PC 37:4

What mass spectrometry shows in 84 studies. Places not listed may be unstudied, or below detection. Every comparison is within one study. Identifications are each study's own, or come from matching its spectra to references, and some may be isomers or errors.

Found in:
blood plasma (Homo sapiens) [12 studies]
liver (Mus musculus) [6 studies]
blood serum (Homo sapiens) [5 studies]
blood plasma (Mus musculus) [5 studies]
cerebral cortex (Mus musculus) [4 studies]
blood plasma (Rattus norvegicus) [4 studies]
kidney (Mus musculus) [3 studies]
skeletal muscle (Mus musculus) [3 studies]
sciatic nerve (Mus musculus) [3 studies]
Huh-7 Lok cells (Homo sapiens) [2 studies]
brain (Mus musculus) [2 studies]
retina (Mus musculus) [2 studies]
basal ganglia (Mus musculus) [2 studies]
cerebellum (Mus musculus) [2 studies]
hippocampus (Mus musculus) [2 studies]
hypothalamus (Mus musculus) [2 studies]
medulla (Mus musculus) [2 studies]
midbrain (Mus musculus) [2 studies]
olfactory bulb (Mus musculus) [2 studies]
pons (Mus musculus) [2 studies]
thalamus (Mus musculus) [2 studies]
lung airways (Mus musculus) [2 studies]
blood serum (Mus musculus) [2 studies]
heart (Mus musculus) [2 studies]
lung (Mus musculus) [2 studies]
eggs (Aedes albopictus) [1 study]
blood plasma (Bos taurus) [1 study]
uterine flush (Bos taurus) [1 study]
follicular fluid (Bos taurus) [1 study]
duodenum (Canis lupus familiaris) [1 study]
ileum (Canis lupus familiaris) [1 study]
colon (Canis lupus familiaris) [1 study]
rectum (Canis lupus familiaris) [1 study]
blood plasma (Canis lupus familiaris) [1 study]
skeletal muscle (Danio rerio) [1 study]
MDA-MB-468 cells (Homo sapiens) [1 study]
subcutaneous adipose tissue (Homo sapiens) [1 study]
visceral adipose tissue (Homo sapiens) [1 study]
SKOV3IP1 cells (Homo sapiens) [1 study]
urine (Homo sapiens) [1 study]
bronchoalveolar lavage fluid (Homo sapiens) [1 study]
white adipose tissue (Homo sapiens) [1 study]
Huh7 cells (Homo sapiens) [1 study]
pancreatic cyst fluid (Homo sapiens) [1 study]
skeletal muscle (Homo sapiens) [1 study]
muscle (Homo sapiens) [1 study]
K562 cells (Homo sapiens) [1 study]
iPSC-derived cardiomyocytes (Homo sapiens) [1 study]
breast milk (Homo sapiens) [1 study]
liver (Homo sapiens) [1 study]
22Rv1 cells (Homo sapiens) [1 study]
umbilical cord blood plasma (Homo sapiens) [1 study]
cord blood plasma (Homo sapiens) [1 study]
A375 cells (Homo sapiens) [1 study]
MIA PaCa-2 cells (Homo sapiens) [1 study]
frontal cortex (Homo sapiens) [1 study]
blood (Homo sapiens) [1 study]
leaf (Lactuca sativa) [1 study]
fruit (Malus domestica) [1 study]
juvenile whole animal (Metacarcinus magister) [1 study]
whole animal (Metacarcinus magister) [1 study]
adrenal gland (Mus musculus) [1 study]
ear skin (Mus musculus) [1 study]
eye (Mus musculus) [1 study]
testis (Mus musculus) [1 study]
cecal contents (Mus musculus) [1 study]
proximal small intestine (Mus musculus) [1 study]
distal small intestine (Mus musculus) [1 study]
gastric antrum (Mus musculus) [1 study]
gastric corpus (Mus musculus) [1 study]
dorsal root ganglion (Mus musculus) [1 study]
epididymal adipose tissue (Mus musculus) [1 study]
blood serum (Mus musculus with Toxoplasma gondii) [1 study]
lung (Mus musculus with Mycobacterium tuberculosis) [1 study]
mPDAC1 cells (Mus musculus) [1 study]
pancreatic cancer cells (Mus musculus) [1 study]
feces (Mus musculus) [1 study]
supraspinatus muscle (Rattus norvegicus) [1 study]
distal colon (Rattus norvegicus) [1 study]
colon (Rattus norvegicus) [1 study]
intestinal neoplasm (Rattus norvegicus) [1 study]
blood serum (Rattus norvegicus) [1 study]
hippocampus (Rattus norvegicus) [1 study]
gastrocnemius muscle (Rattus norvegicus) [1 study]
heart (Rattus norvegicus) [1 study]
kidney (Rattus norvegicus) [1 study]
lung (Rattus norvegicus) [1 study]
liver (Rattus norvegicus) [1 study]

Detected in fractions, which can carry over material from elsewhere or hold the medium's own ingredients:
blood plasma, HDL (Homo sapiens) [1 study]
frontal cortex, extracellular vesicles (Homo sapiens) [1 study]
gastric antrum, isolated glands (Mus musculus) [1 study]
gastric corpus, isolated glands (Mus musculus) [1 study]
endothelial cells, extracellular vesicles (Mus musculus) [1 study]
gastrocnemius muscle, mitochondria (Rattus norvegicus) [1 study]

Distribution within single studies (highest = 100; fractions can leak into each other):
Mus musculus: hippocampus 100, olfactory bulb 94, hypothalamus 93, cerebral cortex 85, down to pons 45

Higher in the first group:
db/db diabetic vs db/m control — blood plasma of mice — 1.8× (n=5)
370 µM homocysteine for 24 h vs 100 µM methionine at 0 h — human MDA-MB-468 breast cancer cells — 1.6× (n=4)
alpha-eleostearic acid (50 uM, 24 h) vs vehicle, in TIFM — mouse pancreatic ductal adenocarcinoma mPDAC1 cells cultured in tumor interstitial fluid medium (TIFM) — 2.8× (n=3)
alpha-eleostearic acid (50 uM, 24 h) vs vehicle, in TIFM plus arginine — mouse pancreatic ductal adenocarcinoma mPDAC1 cells cultured in TIFM supplemented with arginine (1.149 mM) — 1.9× (n=3)
focal segmental glomerulosclerosis vs healthy — human urine — 1.9× (n=9)

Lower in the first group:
Fads2 knockout vs wild type — adrenal gland of 8-10 week old male C57BL/6J mice — 8.3× (n=3)
prednisolone (3 days) vs before treatment — blood plasma of fasted adult Beagle dogs in the prednisolone study — 1.7× (n=8)
tetracosactide (25 weeks) vs before treatment — blood plasma of fasted adult Beagle dogs in the tetracosactide study — 2.1× (n=6)
lauric acid-rich diet vs normal chow, both with vehicle — plasma of female mice with experimental autoimmune encephalomyelitis — 3.6× (n=9)
Fads2 knockout vs wild type — ear skin of 8-10 week old male C57BL/6J mice — 1.8× (n=3)
Fads2 knockout vs wild type — eye of 8-10 week old male C57BL/6J mice — 3.6× (n=3)
Fads2 knockout vs wild type — kidney of 8-10 week old male C57BL/6J mice — 2.3× (n=3)
PFOA vs vehicle — liver of male humanized PPARa mice — 1.5× (n=5)
ethanol binge (5 g/kg, 9 h) vs saline, fat-1 mice on a high-fat diet — liver of female fat-1 transgenic mice fed a high-fat diet — 1.5× (n=7)
lipid-depleted vs lipid-replete serum, in RPMI — KrasG12D; Trp53-null mouse pancreatic ductal adenocarcinoma cells (mPDAC1) cultured in RPMI-1640 — 1.7× (n=3)
Fads2 knockout vs wild type — skeletal muscle of 8-10 week old male C57BL/6J mice — 2.4× (n=3)
30 days after rotator cuff tear vs before tear — left supraspinatus muscle of rats — 1.8× (n=5)
60 days after rotator cuff tear vs before tear — left supraspinatus muscle of rats — 1.8× (n=5)
10 days after rotator cuff tear vs before tear — left supraspinatus muscle of rats — 1.8× (n=5)

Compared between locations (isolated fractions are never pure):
gastric corpus vs gastric antrum — Mus musculus — 1.5× higher (n=6)